Sus scrofa Eukaryotic translation initiation factor 2 subunit 3 (LOC100624149)

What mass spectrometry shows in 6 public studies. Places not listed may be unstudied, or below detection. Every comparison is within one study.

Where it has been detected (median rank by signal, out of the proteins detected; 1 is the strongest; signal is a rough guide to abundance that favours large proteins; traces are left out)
lung | no. 620 of 6100 (1 study)
pituitary gland | no. 1100 of 6400 (1 study)
caudate nucleus | no. 1300 of 5100 (1 study)
pancreas | no. 1500 of 6000 (1 study)
cerebral cortex | no. 1500 of 4600 (1 study)
small intestine submucosa | no. 820 of 1300 (1 study)
vocal fold | no. 980 of 1600 (1 study)
liver | no. 2700 of 5600 (1 study)